**sept15, Septin, Danio rerio**

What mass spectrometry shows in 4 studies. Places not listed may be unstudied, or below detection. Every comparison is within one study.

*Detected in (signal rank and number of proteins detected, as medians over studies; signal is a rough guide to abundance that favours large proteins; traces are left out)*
embryo	#1700 of 7700 (1 study)
larva	#1600 of 6000 (1 study)
eye	#1800 of 2700 (1 study)
larval trunk	#3900 of 5700 (1 study)